PIN1, Peptidyl-prolyl cis-trans isomerase in Sus scrofa

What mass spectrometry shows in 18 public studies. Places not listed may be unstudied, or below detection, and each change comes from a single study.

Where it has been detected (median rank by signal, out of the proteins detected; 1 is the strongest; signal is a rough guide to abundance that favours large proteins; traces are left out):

• skeletal muscle  rank 380 of 780 (1 study)
• longissimus dorsi muscle  rank 990 of 5100 (1 study)
• skeletal muscle  rank 840 of 3000 (1 study)
• left ventricle  rank 1200 of 5000 (1 study)
• right ventricle  rank 1200 of 5000 (1 study)
• right atrium  rank 1300 of 5200 (1 study)
• caudate nucleus  rank 1300 of 5100 (1 study)
• cerebral cortex  rank 1200 of 4600 (1 study)
• left atrium  rank 1300 of 5200 (1 study)
• pancreatic ductal organoids  rank 2000 of 8300 (1 study)
• stomach fundus  rank 1100 of 2400 (1 study)
• IPEC-J2 cells (Sus scrofa with Salmonella enterica)  rank 1100 of 2100 (1 study)
• heart left ventricle  rank 1500 of 3500 (1 study)
• IPEC-J2 cells  rank 1300 of 2000 (1 study)
• pancreas  rank 2300 of 6500 (2 studies, 2200 to 2300)
• artery  rank 1300 of 2100 (1 study)
• lung  rank 2000 of 4600 (1 study)
• granulosa cells  rank 2100 of 4300 (1 study)
• lung  rank 2500 of 6100 (1 study)
• jejunum  rank 2100 of 3500 (1 study)
• ileum  rank 2100 of 3300 (1 study)
• peripheral blood mononuclear cells  rank 1900 of 2800 (1 study)
• liver  rank 2800 of 5600 (1 study)
• pituitary gland  rank 3800 of 6400 (1 study)

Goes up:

• longissimus dorsi muscle of small-body Lijiang pigs | 6 months vs 0 months old, small-body Lijiang pigs | 1.7× (n=3)